# RGD1311458 (Protein RGD1311458), Rattus norvegicus

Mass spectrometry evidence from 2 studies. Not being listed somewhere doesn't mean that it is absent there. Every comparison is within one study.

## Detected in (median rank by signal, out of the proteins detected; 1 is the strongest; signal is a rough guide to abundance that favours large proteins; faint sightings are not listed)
* R28 cells [rank 1100 of 4200 (1 study)]

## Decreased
* 3 days of differentiation vs undifferentiated myoblasts — membrane-enriched fraction of rat L6 myoblast cell line differentiated into myotubes — 1.6-fold (n=3)
* 7-day myotubes vs undifferentiated myoblasts — membrane-enriched fraction of rat L6 myoblast cell line differentiated into myotubes — 2-fold (n=3)